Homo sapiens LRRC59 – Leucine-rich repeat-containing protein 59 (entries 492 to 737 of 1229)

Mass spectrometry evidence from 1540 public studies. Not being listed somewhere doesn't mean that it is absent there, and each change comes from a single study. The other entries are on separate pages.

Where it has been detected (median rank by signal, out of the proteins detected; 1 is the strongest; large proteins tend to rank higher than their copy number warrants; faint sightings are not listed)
* iPSC-derived myoblasts — #570 of 5700 (1 study)
* Huh7 cells (Homo sapiens with Zika virus) — #320 of 1800 (1 study)
* bone marrow — #470 of 3800 (2 studies, 460 to 480)
* SW1990 cells — #630 of 7000 (1 study)
* iPSC-derived dopaminergic neurons — #710 of 8800 (1 study)
* hESC-derived organoids — #640 of 7200 (1 study)
* nasal mucosa — #480 of 4000 (1 study)
* AML blasts — #580 of 5800 (2 studies, 560 to 600)
* UPMM2 cells — #420 of 3000 (1 study)
* triple-negative breast cancer cells — #370 of 2300 (1 study)
* LS1034 cells — #680 of 7900 (1 study)
* mobilized peripheral blood CD34+ cells — #700 of 8300 (1 study)
* HaCaT cells — #370 of 2300 (10 studies, middle half 310 to 520)
* LM2 cells — #670 of 7400 (1 study)
* melanoma — #660 of 7300 (3 studies, 420 to 1200)
* alveolar type 2 epithelial cells — #400 of 2600 (1 study)
* imBMEP-A cells — #460 of 3500 (1 study)
* CD4+ T cells — #560 of 5200 (4 studies, 180 to 1800)
* brown adipocytes — #430 of 3100 (1 study)
* VCaP cells — #620 of 6300 (2 studies, 460 to 780)
* endothelial cells — #520 of 4300 (1 study)
* peripheral blood AML blasts — #590 of 5500 (1 study)
* OPM-2 cells — #710 of 8100 (1 study)
* placenta — #320 of 1600 (3 studies, 240 to 370)
* bronchial epithelial cells (Homo sapiens with Severe acute respiratory syndrome coronavirus 2) — #580 of 5400 (1 study)
* bronchial epithelial cells — #480 of 3700 (3 studies, 190 to 590)
* kidney organoids — #500 of 3800 (2 studies, 220 to 770)
* bronchial epithelial cells (Homo sapiens with Severe acute respiratory syndrome-related coronavirus) — #590 of 5400 (1 study)
* aortic smooth muscle cells — #580 of 5300 (1 study)
* jejunal enteroids — #660 of 6700 (1 study)
* monocyte-derived mature dendritic cells (Homo sapiens with Human alphaherpesvirus 2) — #500 of 3900 (1 study)
* iPSC-derived neuronal cells — #710 of 7600 (1 study)
* HGEK-16 gingival keratinocytes (Homo sapiens with Aggregatibacter aphrophilus with Aggregatibacter actinomycetemcomitans) — #470 of 3300 (1 study)
* HGEK-16 gingival keratinocytes — #450 of 3100 (1 study)
* monocyte-derived macrophages — #510 of 3900 (10 studies, middle half 390 to 640)
* primary hepatocytes — #570 of 4900 (3 studies, 370 to 710)
* dental pulp stem cells — #540 of 4400 (1 study)
* colorectal adenoma — #590 of 5200 (2 studies, 400 to 780)
* lymphoma cell lines — #780 of 9100 (1 study)
* pancreatic tumor — #580 of 5100 (4 studies, 390 to 840)
* Huh-7 Lunet cells — #430 of 2700 (1 study)
* iPS cells — #480 of 3400 (5 studies, 450 to 690)
* urothelial tumoroids — #510 of 3800 (1 study)
* LUHMES cells — #570 of 4700 (2 studies, 370 to 770)
* pancreatic ductal adenocarcinoma xenograft (Homo sapiens with Mus musculus) — #440 of 2800 (1 study)
* placental villi (Homo sapiens with Zika virus) — #470 of 3200 (1 study)
* urothelial tumor cells — #510 of 3700 (1 study)
* PeTa cells — #500 of 3700 (1 study)
* NCI-H292 cells — #380 of 2000 (1 study)
* placental villi — #480 of 3200 (1 study)
* intestinal epithelial cell monolayers — #630 of 5500 (1 study)
* PEER cells — #500 of 3400 (1 study)
* KBM-7 cells — #740 of 7500 (1 study)
* vertebra — #650 of 5700 (1 study)
* stratum corneum — #510 of 3500 (1 study)
* P12-ICHIKAWA cells — #500 of 3300 (1 study)
* low-grade serous ovarian cancer cells — #510 of 3400 (1 study)
* bone marrow mesenchymal progenitor cells — #520 of 3500 (1 study)
* CD34+ bone marrow cells — #560 of 4100 (1 study)
* HPDE cells — #440 of 2500 (1 study)
* oocytes — #390 of 1900 (1 study)
* telencephalic organoids — #680 of 5900 (1 study)
* urothelial cells (Homo sapiens with BK polyomavirus) — #770 of 7500 (1 study)
* jejunal mucosa — #720 of 6400 (1 study)
* OCI-Ly1 cells — #800 of 7900 (1 study)
* MOLT-16 cells — #520 of 3400 (1 study)
* UM-UC-3 cells — #580 of 4100 (2 studies, 280 to 870)
* platelets — #500 of 3100 (7 studies, 300 to 1100)
* cerebral organoids — #660 of 5400 (9 studies, middle half 630 to 720)
* KMS-34 cells — #620 of 4700 (1 study)
* EA.hy926 cells — #800 of 7900 (2 studies, 520 to 1100)
* HepaRG cells — #430 of 2200 (3 studies, 400 to 460)
* stem cell-derived cardiomyocyte aggregates — #570 of 4000 (1 study)
* CD34+ hematopoietic stem/progenitor cells — #760 of 7000 (1 study)
* urothelial cells — #790 of 7500 (1 study)
* RPTEC/TERT1 cells — #530 of 3300 (2 studies, 430 to 630)
* HEK293T cells (Homo sapiens with Human immunodeficiency virus 2) — #260 of 820 (1 study)
* pheochromocytoma cells — #550 of 3600 (1 study)
* pelvis bone marrow — #680 of 5500 (1 study)
* mature monocyte-derived dendritic cells (Homo sapiens with human herpesvirus 2) — #570 of 3800 (1 study)
* NALM-6 cells — #830 of 8100 (1 study)
* adrenal medulla — #460 of 2400 (1 study)
* ovarian clear cell carcinoma cells — #730 of 6100 (1 study)
* esophagus — #540 of 3400 (5 studies, 280 to 1200)
* ReN-derived astrocytes — #450 of 2300 (1 study)
* meibomian gland carcinoma cells — #580 of 3800 (1 study)
* blood platelets — #480 of 2600 (4 studies, 400 to 550)
* pluripotent stem cell-derived neurons — #600 of 4100 (1 study)
* RD cells (Homo sapiens with Enterovirus A71) — #480 of 2600 (1 study)
* colon — #620 of 4300 (9 studies, middle half 570 to 790)
* GSC456 glioblastoma stem cells — #800 of 7000 (1 study)
* epidermal keratinocytes — #520 of 2900 (3 studies, 100 to 2000)
* HSB-2 cells — #550 of 3300 (1 study)
* NCI-H1568 cells — #810 of 7200 (1 study)
* NCI-H838 cells — #540 of 3100 (1 study)
* internal thoracic artery endothelial cells — #530 of 3000 (1 study)
* stem cell-derived islets — #660 of 4700 (1 study)
* colorectal cancer organoids — #660 of 4600 (4 studies, 340 to 1100)
* MM.1S cells — #730 of 5600 (8 studies, middle half 440 to 970)
* HFFF-TERT fibroblasts (Homo sapiens with human cytomegalovirus) — #740 of 5800 (1 study)
* MDA-MB-436 cells — #390 of 1600 (1 study)
* T cells — #610 of 3900 (6 studies, 360 to 1600)
* fibroblasts (Homo sapiens with Murine respirovirus) — #840 of 7300 (1 study)
* HPAF-II cells — #510 of 2700 (3 studies, 330 to 640)
* HFFF-TERT fibroblasts (Homo sapiens with Human betaherpesvirus 5) — #820 of 7000 (2 studies, 580 to 1100)
* WM989-A6-G3 cells — #170 of 280 (1 study)
* iPSC-derived microglia — #680 of 4800 (4 studies, 530 to 750)
* C1R cells — #470 of 2200 (1 study)
* bone marrow leukemic blasts — #460 of 2200 (1 study)
* pancreatic ductal adenocarcinoma cells — #380 of 1400 (1 study)
* ABC-1 cells — #570 of 3300 (1 study)
* hepatocyte spheroids — #560 of 3200 (3 studies, 300 to 650)
* cortical organoids — #690 of 4800 (5 studies, 400 to 1900)
* olfactory mucosa — #580 of 3300 (1 study)
* iPSC-derived podocytes — #580 of 3400 (1 study)
* renal proximal tubular epithelial cells (Homo sapiens with BK polyomavirus) — #870 of 7500 (1 study)
* ALL-SIL cells — #580 of 3300 (1 study)
* intestinal organoid monolayers (Homo sapiens with microbial community) — #800 of 6300 (1 study)
* activated CD4+ T cells — #590 of 3400 (1 study)
* nasal epithelium ALI culture (Homo sapiens with Severe acute respiratory syndrome coronavirus 2) — #660 of 4300 (1 study)
* nasal epithelium ALI culture — #660 of 4300 (1 study)
* pancreatic neuroendocrine neoplasm — #840 of 7000 (1 study)
* bone marrow plasma cells — #710 of 4900 (2 studies, 490 to 930)
* renal proximal tubular epithelial cells — #880 of 7500 (1 study)
* lung tumor — #700 of 4700 (5 studies, 210 to 990)
* liver — #690 of 4700 (21 studies, middle half 520 to 920)
* KARPAS-45 cells — #590 of 3400 (1 study)
* hepatocytes — #610 of 3500 (7 studies, 380 to 860)
* osteosarcoma cells — #870 of 7100 (1 study)
* LNCaP-abl cells — #450 of 1900 (1 study)
* HCCLM3 cells — #800 of 5800 (1 study)
* colon mucosa — #650 of 3700 (4 studies, 390 to 760)
* pelvis — #780 of 5400 (1 study)
* hepatic progenitor cells — #620 of 3400 (1 study)
* SeAx cells — #620 of 3500 (1 study)
* LOUCY cells — #650 of 3600 (1 study)
* endometrium — #670 of 4000 (1 study)
* SW48 cells — #630 of 3400 (1 study)
* JeKo-1 cells — #810 of 5500 (1 study)
* ascending colon — #520 of 2300 (1 study)
* cortex-derived Silk-Ovarioids — #260 of 580 (1 study)
* OSU-CLL cells — #320 of 840 (1 study)
* SEM cells — #1000 of 8100 (1 study)
* SUIT-2 cells — #540 of 2300 (2 studies, 410 to 670)
* synovial membrane — #940 of 7000 (1 study)
* BxPC-3 cells — #660 of 3300 (3 studies, 450 to 660)
* medulla-derived Silk-Ovarioids — #280 of 580 (1 study)
* LN-18 cells — #540 of 2300 (1 study)
* HBLAK cells — #560 of 2400 (1 study)
* SW480 and SW620 cells — #690 of 3700 (1 study)
* A431/CCKBR cells — #680 of 3500 (1 study)
* DKFZ-BT66 cells — #870 of 5700 (1 study)
* colon organoids — #670 of 3300 (3 studies, 300 to 1100)
* breast cell lines — #560 of 2300 (1 study)
* HPAC cells — #580 of 2400 (3 studies, 540 to 900)
* BT-549 cells — #900 of 5900 (4 studies, 480 to 1900)
* LN-229 cells — #520 of 2000 (2 studies, 360 to 690)
* RT-112 cells — #600 of 2600 (1 study)
* MSTO-211H spheroids — #230 of 360 (1 study)
* brain organoids (Homo sapiens with Oropouche virus) — #860 of 5200 (1 study)
* AsPC-1 cells — #750 of 4000 (3 studies, 480 to 870)
* H292 cells — #490 of 1700 (1 study)
* pleura — #890 of 5500 (1 study)
* naive pluripotent stem cells — #790 of 4300 (1 study)
* skin tumor — #970 of 6500 (1 study)
* MUTZ-3 cells — #780 of 4200 (1 study)
* ileum — #720 of 3500 (1 study)
* monocytes — #660 of 2900 (4 studies, 450 to 830)
* air-liquid interface bronchial epithelial cultures (Homo sapiens with Rhinovirus C) — #540 of 1900 (1 study)
* buccal epithelial cells — #260 of 440 (1 study)
* acute myeloid leukemia cells — #810 of 4300 (1 study)
* cerebellar cortex — #480 of 1500 (1 study)
* breast — #810 of 4200 (4 studies, 620 to 1100)
* BT12 cells — #600 of 2400 (1 study)
* Burkitt lymphoma tumor — #870 of 4900 (1 study)
* pancreatic tumor stroma — #550 of 1900 (1 study)
* pancreatic duct-like organoids — #910 of 5200 (2 studies, 820 to 1000)
* choroid plexus organoids — #1000 of 6300 (1 study)
* cervical squamous cell carcinoma cells — #1000 of 6300 (1 study)
* RERF-LC-KJ cells — #730 of 3300 (1 study)
* MCF7-TR cells — #720 of 3100 (1 study)
* decidua — #560 of 1900 (1 study)
* cortical neurons — #600 of 2200 (1 study)
* HEK293T cells (Homo sapiens with Human immunodeficiency virus 1) — #370 of 800 (1 study)
* brainstem organoids — #720 of 3000 (1 study)
* pancreatic cancer cell lines — #780 of 3500 (1 study)
* metastatic tumor — #600 of 2100 (1 study)
* distal colon — #520 of 1600 (1 study)
* HCC38 cells — #410 of 960 (1 study)
* CD8+ T cells — #680 of 2600 (3 studies, 470 to 1300)
* giant cell tumor of bone cells — #1100 of 7000 (1 study)
* thyroid — #630 of 2200 (1 study)
* Capan-2 cells — #670 of 2400 (3 studies, 520 to 1100)
* vertebra bone marrow — #1000 of 5400 (1 study)
* cortical plate — #700 of 2600 (1 study)
* MO3.13 cells — #590 of 1800 (4 studies, 230 to 1200)
* breast tumor — #790 of 3200 (9 studies, middle half 630 to 810)
* 3D intestinal model (Homo sapiens with Entamoeba histolytica) — #490 of 1200 (1 study)
* paraganglioma — #820 of 3500 (1 study)
* thyroid gland — #880 of 4000 (3 studies, 750 to 880)
* gastric tumor tissue — #540 of 1500 (1 study)
* K029A cells — #1100 of 6600 (1 study)
* parietal cortex — #850 of 3700 (1 study)
* frontal lobe — #770 of 3000 (1 study)
* amnion — #650 of 2100 (1 study)
* peripheral blood mononuclear cells — #1100 of 5900 (5 studies, 580 to 2200)
* proximal colon — #560 of 1600 (1 study)
* DKFZ-BT40 cells — #1100 of 5600 (1 study)
* bone marrow stromal stem cells — #880 of 3700 (1 study)
* Hs 766T cells — #720 of 2400 (2 studies, 560 to 870)
* TEX cells — #1200 of 6800 (1 study)
* differentiated SH-SY5Y cells — #530 of 1300 (1 study)
* occipital cortex — #910 of 3800 (1 study)
* thoracic aorta — #1200 of 6800 (1 study)
* iPSC-derived cortical neurons — #1100 of 5500 (2 studies, 450 to 1700)
* NBL-S cells — #920 of 3900 (1 study)
* cardiac organoids — #1100 of 5200 (2 studies, 530 to 1600)
* 3D intestinal model — #490 of 1100 (1 study)
* sonicate fluid — #780 of 2700 (1 study)
* adrenal gland — #1200 of 6300 (3 studies, 290 to 1300)
* glioblastoma tumor — #840 of 3100 (1 study)
* gingival crevicular fluid (Homo sapiens with microbial community) — #740 of 2500 (1 study)
* monocytes (Homo sapiens with Zika virus) — #800 of 2800 (1 study)
* esophageal epithelium — #750 of 2500 (1 study)
* epidermis of skin equivalent — #910 of 3700 (1 study)
* hippocampal graft (Homo sapiens with Mus musculus) — #1300 of 7600 (1 study)
* embryoid bodies — #1300 of 7200 (1 study)
* hematopoietic stem cells — #910 of 3500 (1 study)
* lung — #900 of 3400 (9 studies, middle half 580 to 1100)
* heart left ventricle — #1100 of 5500 (3 studies, 980 to 2300)
* arterial media — #400 of 670 (1 study)
* H9 embryonic stem cells — #1000 of 4600 (1 study)
* seminal vesicle — #660 of 1800 (1 study)
* medulloblastoma — #1400 of 7700 (2 studies, 1200 to 1500)
* HCA2 fibroblasts — #700 of 2000 (1 study)
* iris — #830 of 2800 (1 study)
* ventricular zone — #800 of 2600 (1 study)
* iPSC-derived skeletal muscle cells — #540 of 1200 (1 study)
* HFF cells infected with parasites (Toxoplasma gondii with Homo sapiens) — #1000 of 4000 (1 study)
* aortic valve — #990 of 3800 (1 study)
* tonsil — #960 of 3600 (2 studies, 820 to 1100)
* VM-Cub-1 cells — #790 of 2400 (1 study)
* skin-derived mast cells — #1000 of 4100 (1 study)
* muscle-tendon tissue — #890 of 3000 (1 study)
* urinary bladder — #900 of 3100 (2 studies, 690 to 1100)
* macrophages — #1000 of 3600 (2 studies, 700 to 1300)